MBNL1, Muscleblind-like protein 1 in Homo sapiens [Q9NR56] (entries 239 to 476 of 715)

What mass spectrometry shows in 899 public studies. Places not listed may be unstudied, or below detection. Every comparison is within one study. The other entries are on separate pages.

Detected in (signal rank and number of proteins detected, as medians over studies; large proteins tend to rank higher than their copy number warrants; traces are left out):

- SW480 cells  #1900 of 7400 (6 studies, 1300 to 2700)
- microglia  #1900 of 7200 (1 study)
- AC16 cells  #1800 of 6500 (2 studies, 1300 to 2200)
- lung  #1200 of 3100 (5 studies, 820 to 1400)
- BT-474 cells  #1700 of 6100 (3 studies, 1300 to 3600)
- acute myeloid leukemia cells  #1500 of 4300 (1 study)
- A549 cells (Homo sapiens with Human adenovirus C serotype 5)  #1700 of 5600 (1 study)
- CD34+ bone marrow cells  #1400 of 4100 (1 study)
- pancreatic cancer cell lines  #1300 of 3500 (1 study)
- DKFZ-BT40 cells  #1700 of 5600 (1 study)
- NUGC cells  #1100 of 2200 (1 study)
- urothelial cells  #1900 of 7500 (1 study)
- Capan-2 cells  #1300 of 3600 (2 studies, 1200 to 1500)
- mesangial cells  #1800 of 6800 (1 study)
- low-density neutrophils  #1300 of 3200 (1 study)
- SK-MEL-239 cells  #1500 of 4700 (1 study)
- Calu-3 cells (Homo sapiens with Severe acute respiratory syndrome coronavirus 2)  #1900 of 7400 (4 studies, 1400 to 2400)
- A431/CCKBR cells  #1300 of 3500 (1 study)
- monocyte-derived mature dendritic cells  #1400 of 3900 (1 study)
- left atrium  #1600 of 5300 (1 study)
- thoracic aorta  #1800 of 6800 (1 study)
- BPH1 cells  #900 of 1600 (1 study)
- KM12C cells  #1900 of 6800 (1 study)
- DLD-1 cells  #1500 of 4600 (7 studies, 1100 to 2700)
- blood outgrowth endothelial cells  #2100 of 8300 (1 study)
- JJN-3 cells  #2100 of 8400 (1 study)
- colorectal adenoma  #1800 of 6300 (2 studies, 1100 to 2500)
- HUVEC  #1800 of 6300 (6 studies, 490 to 4300)
- HBEC3-KT cells  #1500 of 4600 (1 study)
- A549 cells (Homo sapiens with Severe acute respiratory syndrome coronavirus 2)  #1500 of 4500 (3 studies, 1100 to 1800)
- fibroblastic foci  #1200 of 2700 (1 study)
- A549-ACE2 cells (Homo sapiens with Severe acute respiratory syndrome coronavirus 2)  #1700 of 5400 (2 studies, 1600 to 1700)
- fibroblasts (Homo sapiens with human cytomegalovirus)  #1900 of 6600 (1 study)
- urothelial cells (Homo sapiens with BK polyomavirus)  #2000 of 7500 (1 study)
- NIH:OVCAR-3 cells  #1600 of 4900 (1 study)
- frontal cortex  #1700 of 5300 (2 studies, 1400 to 1900)
- proximal colon  #910 of 1600 (1 study)
- neutrophils  #1300 of 3000 (3 studies, 700 to 1700)
- KYSE-270 cells  #2100 of 8300 (1 study)
- skin  #1400 of 3700 (5 studies, 430 to 2200)
- bronchial epithelial cells (Homo sapiens with Severe acute respiratory syndrome-related coronavirus)  #1700 of 5400 (1 study)
- HaCaT cells (Homo sapiens with Human alphaherpesvirus 1)  #1800 of 5800 (1 study)
- N/TERT keratinocytes  #1600 of 4700 (1 study)
- cholangiocytes  #2000 of 7500 (1 study)
- monocyte-derived mature dendritic cells (Homo sapiens with Human alphaherpesvirus 2)  #1500 of 3900 (1 study)
- vertebra bone marrow  #1700 of 5400 (1 study)
- HEK293T cells (Homo sapiens with Severe acute respiratory syndrome coronavirus 2)  #1700 of 5200 (1 study)
- A549 cells  #1900 of 6300 (25 studies, middle half 1100 to 2300)
- SUIT-2 cells  #1100 of 2100 (1 study)
- monocyte-derived mature dendritic cells (Homo sapiens with Human alphaherpesvirus 1)  #1500 of 3900 (1 study)
- mature monocyte-derived dendritic cells (Homo sapiens with human herpesvirus 2)  #1500 of 3800 (1 study)
- circulating osteoprogenitor cells  #1300 of 2900 (1 study)
- mature monocyte-derived dendritic cells (Homo sapiens with human herpesvirus 1)  #1400 of 3800 (1 study)
- KURAMOCHI cells  #1700 of 5100 (1 study)
- distal colon  #940 of 1600 (1 study)
- pericytes  #1900 of 6500 (1 study)
- AsPC-1 cells  #1700 of 5300 (2 studies, 1200 to 2200)
- CaOV3 cells  #1700 of 5000 (1 study)
- H4 neuroglioma cells  #1400 of 3500 (1 study)
- jejunal enterocytes  #1900 of 6200 (1 study)
- Huh7 cells  #2000 of 7300 (10 studies, middle half 1100 to 3800)
- glioblastoma cells  #2200 of 8700 (2 studies, 2000 to 2400)
- UM-UC-3 cells  #1500 of 4100 (2 studies, 1200 to 1800)
- 22Rv1 cells  #1700 of 5000 (8 studies, middle half 1300 to 2100)
- terminal ileum  #930 of 1500 (1 study)
- lung adenocarcinoma cells  #2000 of 7100 (2 studies, 1300 to 2800)
- tumor  #1900 of 6200 (1 study)
- peripheral blood mononuclear cells  #1900 of 6100 (4 studies, 630 to 2500)
- 1BR3-hTERT cells  #2100 of 7400 (1 study)
- MDA-MB-415 cells  #1500 of 4000 (1 study)
- tumor pericytes  #1800 of 5600 (1 study)
- Calu-3 cells  #2100 of 7400 (2 studies, 1800 to 2400)
- CD4+ CAR-T cells  #1700 of 5100 (1 study)
- CFPAC-1 cells  #1100 of 2100 (1 study)
- C1R cells  #1200 of 2200 (1 study)
- iPSC-derived endothelial cells  #2000 of 6700 (1 study)
- A549-ACE2 cells  #1800 of 5400 (2 studies)
- BT40 cells  #1700 of 4600 (1 study)
- subcutaneous adipose tissue  #1700 of 4800 (2 studies, 1700 to 1800)
- pancreas  #2000 of 6300 (2 studies, 1600 to 2300)
- RH36 cells  #1600 of 4300 (1 study)
- bronchial epithelial cells (Homo sapiens with Severe acute respiratory syndrome coronavirus 2)  #1800 of 5400 (1 study)
- NCI-H929 cells  #2300 of 8500 (1 study)
- NCI-H292 cells  #1900 of 6000 (1 study)
- LM2 cells  #2100 of 7400 (1 study)
- VCaP cells  #2100 of 7100 (1 study)
- mature monocyte-derived dendritic cells  #1500 of 3800 (1 study)
- mesenchymal stem cells  #2100 of 7200 (2 studies, 910 to 3300)
- JSQ-3 cells  #1400 of 3300 (1 study)
- skin organoid epidermis  #2100 of 7100 (1 study)
- gastric tumor tissue immune cells  #1000 of 1600 (1 study)
- OVSAHO cells  #1800 of 5000 (1 study)
- cancer-associated fibroblasts  #2100 of 6700 (2 studies, 810 to 3300)
- MKN cells  #1200 of 2200 (1 study)
- pelvis bone marrow  #1900 of 5500 (1 study)
- vertebra  #1900 of 5700 (1 study)
- SK-MEL-28 cells  #2100 of 7000 (2 studies, 1300 to 2900)
- pancreatic duct-like organoids  #1800 of 5000 (2 studies, 1700 to 1900)
- KM12SM cells  #2100 of 6700 (1 study)
- BE(2)-C cells  #1900 of 5400 (2 studies, 1100 to 2700)
- H226 cells  #1400 of 3100 (1 study)
- MCF-7 cells  #2000 of 5900 (23 studies, middle half 1300 to 2700)
- primary hepatocytes  #1900 of 5400 (2 studies, 1600 to 2200)
- pancreatic cancer cells  #2200 of 7000 (2 studies, 1100 to 3200)
- right atrium  #1900 of 5200 (2 studies, 1600 to 2200)
- HCA2 fibroblasts  #1100 of 2000 (1 study)
- HEK293 cells  #2000 of 6000 (32 studies, middle half 1400 to 2900)
- intestinal organoid monolayers (Homo sapiens with microbial community)  #2100 of 6300 (1 study)
- ReN-derived astrocytes  #1200 of 2300 (1 study)
- SF188 cells  #1400 of 2800 (1 study)
- bronchoalveolar lavage fluid  #1800 of 4600 (1 study)
- renal proximal tubular epithelial cells  #2300 of 7500 (1 study)
- platelets  #1600 of 3500 (4 studies, 1300 to 1900)
- HLE-B3 cells  #1800 of 4600 (1 study)
- QH cells  #1600 of 3500 (1 study)
- RKO cells  #2000 of 5900 (7 studies, 1000 to 2700)
- myoblasts (Homo sapiens with Zika virus)  #1500 of 3300 (1 study)
- SK-N-BE(2) cells  #2200 of 6600 (2 studies, 1700 to 2600)
- SCC13 cells  #1800 of 4400 (1 study)
- DKFZ-BT66 cells  #2000 of 5700 (1 study)
- tonsil  #1900 of 5000 (1 study)
- myoblasts  #1600 of 3400 (1 study)
- dental pulp stem cells  #1800 of 4400 (1 study)
- SU.86.86 cells  #2400 of 7900 (1 study)
- bone marrow reticulocytes  #1100 of 1700 (1 study)
- blood neutrophils  #1700 of 4000 (7 studies, 810 to 2200)
- AGS cells  #2000 of 5300 (3 studies, 1400 to 2300)
- U2OS cells  #2100 of 5900 (14 studies, middle half 1600 to 2500)
- OE33 cells  #1800 of 4600 (2 studies, 1200 to 2500)
- renal proximal tubular epithelial cells (Homo sapiens with BK polyomavirus)  #2400 of 7500 (1 study)
- anterior lens capsule  #2000 of 5500 (1 study)
- keratinocytes  #1700 of 4000 (5 studies, 790 to 2200)
- cytotrophoblast progenitor cells  #1500 of 2900 (1 study)
- HPNE cells  #1900 of 4900 (1 study)
- jejunal mucosa  #2200 of 6400 (1 study)
- myotubes  #1400 of 2500 (1 study)
- white matter  #1700 of 3600 (1 study)
- left ventricle  #2100 of 5600 (4 studies, 1500 to 2800)
- BT-549 cells  #2300 of 7000 (3 studies, 1800 to 4500)
- HepG2 cells  #2300 of 7200 (11 studies, middle half 2000 to 2800)
- SW1710 cells  #1400 of 2500 (1 study)
- A549 cells (Homo sapiens with Influenza A virus)  #2300 of 7100 (4 studies, 1900 to 4900)
- HFE cells  #1100 of 1700 (1 study)
- diffuse intrinsic pontine glioma cells  #1700 of 3800 (1 study)
- trophectoderm stem cells  #1500 of 3000 (1 study)
- MelJuSo cells  #2000 of 5000 (2 studies, 1800 to 2100)
- A549-hACE2 cells (Homo sapiens with Severe acute respiratory syndrome coronavirus 2)  #2300 of 6700 (1 study)
- A549-hACE2 cells  #2300 of 6700 (1 study)
- colon  #1900 of 4600 (4 studies, 1500 to 2500)
- breast  #2300 of 6600 (2 studies, 2200 to 2400)
- OV81.2 cells  #2400 of 7200 (1 study)
- coronary artery smooth muscle cells  #1700 of 3600 (2 studies, 1300 to 2100)
- DAOY cells  #2200 of 5900 (2 studies, 1400 to 2900)
- bladder cancer cell lines  #2000 of 4900 (1 study)
- glioma stem cells  #2600 of 8500 (2 studies, 1300 to 4000)
- VM-Cub-1 cells  #1400 of 2400 (1 study)
- Hs 578T cells  #2200 of 5800 (1 study)
- HFFF-TERT fibroblasts (Homo sapiens with Human betaherpesvirus 5)  #2400 of 7000 (2 studies, 1600 to 3100)
- HPAF-II cells  #1800 of 3800 (2 studies, 1700 to 1900)
- colon cancer cells  #2200 of 6100 (1 study)
- HepaRG cells  #1300 of 2100 (2 studies, 1200 to 1400)
- A549 cells (Homo sapiens with Influenza B virus)  #2100 of 5300 (1 study)
- HMy2.C1R cells  #2500 of 7700 (1 study)
- pelvis  #2200 of 5400 (1 study)
- LNCaP-abl cells  #1300 of 1900 (1 study)
- fibroblasts (Homo sapiens with Murine respirovirus)  #2500 of 7300 (1 study)
- D283 Med cells  #2900 of 9600 (1 study)
- HEK293T cells  #2300 of 5800 (33 studies, middle half 1900 to 2600)
- thyroid gland  #1900 of 4100 (2 studies, 1500 to 2300)
- IGROV1 cells  #2200 of 5200 (1 study)
- SW480 and SW620 cells  #1800 of 3700 (1 study)
- BT-20 cells  #2300 of 6000 (2 studies, 1500 to 3100)
- spleen  #1700 of 3200 (1 study)
- WPMY-1 cells  #1700 of 3100 (1 study)
- cancer cell lines  #2500 of 6900 (2 studies, 1400 to 3600)
- iPSC-derived astrocytes (Homo sapiens with JC polyomavirus)  #2600 of 7600 (1 study)
- kidney tubulointerstitium  #2500 of 6800 (1 study)
- H4 cells  #2200 of 5100 (1 study)
- organotypic epidermis  #2500 of 6700 (1 study)
- pancreatic islets  #2200 of 5200 (2 studies, 1200 to 3200)
- Huh7 xenograft tumor (Homo sapiens with Mus musculus)  #2000 of 4400 (1 study)
- ERα-CALUX cells  #2100 of 4700 (1 study)
- glioblastoma stem cells  #1800 of 3400 (1 study)
- dermal lymphatic endothelial cells  #2100 of 4600 (1 study)
- skin mast cells  #1700 of 2900 (1 study)
- GAMG cells  #2600 of 7000 (2 studies, 1800 to 3300)
- SK-HEP-1 cells  #1900 of 3600 (1 study)
- RC-K8 cells  #2700 of 7800 (1 study)
- SK-BR-3 cells  #2300 of 5700 (2 studies, 780 to 3900)
- iPSC-derived myoblasts  #2400 of 5700 (1 study)
- breast tumor  #2200 of 4700 (4 studies, 1600 to 3700)
- patient-derived tumoroids  #2600 of 6600 (1 study)
- cardiac fibroblasts  #1800 of 3200 (2 studies, 1400 to 2200)
- parietal cortex  #1900 of 3700 (1 study)
- prostate tumor orthograft (Homo sapiens with Mus musculus)  #1700 of 3000 (1 study)
- valve interstitial cells  #2800 of 7600 (1 study)
- Ishikawa cells  #2300 of 5400 (2 studies, 1700 to 3000)
- UPMM3 cells  #1800 of 3200 (1 study)
- neuroblastoma cells  #2000 of 3800 (1 study)
- oral squamous cell carcinoma  #2200 of 4600 (1 study)
- HAP1 cells  #2700 of 7200 (8 studies, middle half 2000 to 3100)
- QBI-293 cells  #2700 of 7000 (1 study)
- synovial membrane  #2700 of 7000 (1 study)
- blood  #1900 of 3400 (1 study)
- SGBS preadipocytes  #1700 of 2600 (1 study)
- SH-SY5Y cells  #2800 of 7500 (9 studies, middle half 2600 to 3700)
- colon organoids  #1900 of 3300 (3 studies, 1100 to 2200)
- meninges  #1600 of 2400 (1 study)
- jejunal enteroids  #2700 of 6700 (1 study)
- OE19 cells  #1900 of 3200 (1 study)
- occipital cortex  #2000 of 3800 (1 study)
- PEO1 cells  #2600 of 6300 (1 study)
- colorectal tumor  #2400 of 5100 (4 studies, 2100 to 2800)
- 92-1 cells  #1800 of 2900 (1 study)
- MKL-1 cells (Homo sapiens with Merkel cell polyomavirus)  #2100 of 3900 (1 study)
- liver  #2400 of 5000 (12 studies, middle half 2100 to 2700)
- colorectal cancer organoids  #2700 of 6300 (2 studies, 2200 to 3100)
- skull bone marrow  #2200 of 4300 (1 study)
- endothelial cells  #2200 of 4300 (1 study)
- neuroepithelial stem cells  #1900 of 3200 (1 study)
- NCI-H1568 cells  #2900 of 7200 (1 study)
- iPSC-derived retinal pigment epithelium  #3000 of 7600 (1 study)
- craniopharyngioma  #2100 of 3600 (1 study)
- EGI-1 cells  #2600 of 5800 (1 study)
- RCC4 cells  #2700 of 6300 (1 study)
- WaGa cells (Homo sapiens with Merkel cell polyomavirus)  #2200 of 4000 (1 study)
- hepatocyte spheroids  #1900 of 3100 (1 study)
- astrocytes  #2200 of 4000 (2 studies, 1500 to 2900)
- soleus muscle  #2700 of 5800 (1 study)
- NLF cells  #2100 of 3600 (1 study)
- hepatocytes  #2300 of 4300 (6 studies, 1500 to 2700)
- muscle-tendon tissue  #1900 of 3000 (1 study)
- Caco-2 cells  #2600 of 5200 (3 studies, 2500 to 3300)
- TT cells  #3200 of 8100 (1 study)
- adipose tissue mast cells  #1900 of 3000 (1 study)
- UPMD2 cells  #2000 of 3200 (1 study)
- rectal cancer  #2300 of 4000 (1 study)
- SeAx cells  #2100 of 3500 (1 study)